## Caenorhabditis elegans gcsh-1 (Glycine cleavage system H protein)

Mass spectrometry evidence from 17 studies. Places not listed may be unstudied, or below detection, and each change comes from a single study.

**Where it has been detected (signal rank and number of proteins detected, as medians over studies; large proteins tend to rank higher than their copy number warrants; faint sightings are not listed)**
intestine  no. 760 of 2100 (1 study)
whole body  no. 1200 of 5100 (5 studies, 910 to 2500)
whole animal  no. 1300 of 4300 (3 studies, 1000 to 1900)
larva  no. 1300 of 3300 (1 study)
whole organism  no. 1600 of 4500 (5 studies, 740 to 2200)
young adult  no. 2200 of 5400 (1 study)

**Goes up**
whole daf-2(e1370) mutant Caenorhabditis elegans larvae | L3 larvae (exiting dauer) vs dauer larvae | 18-fold (n=3)
whole adult C. elegans worms | daf-2(e1370) vs wild type, both at day 15 of adulthood | 2-fold (n=4)

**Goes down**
single whole adult Caenorhabditis elegans worms | adult day 10 vs adult day 5 | 2-fold (n=10)
whole Caenorhabditis elegans worms | ufd-3 mutant vs wild type | 1.6-fold (n=3)
whole adult Caenorhabditis elegans worms fed E. coli HT115 | tif-1A RNAi vs control RNAi at adult day 12 | 1.6-fold (n=5)
whole adult Caenorhabditis elegans worms fed E. coli HT115 | ncl-1 RNAi vs control RNAi at adult day 12 | 1.8-fold (n=5)
whole wild-type Caenorhabditis elegans worms grown on E. coli | metformin (100 mM) vs untreated, in wild-type worms | 1.9-fold (n=3)

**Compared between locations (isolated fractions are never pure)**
Caenorhabditis elegans | gonad vs intestine, single-worm tissue | 14-fold lower (n=6)
Caenorhabditis elegans | gonad vs intestine, tissue pooled from five worms | 19-fold lower (n=4)
Caenorhabditis elegans | gonad vs intestine | 54-fold lower (n=3)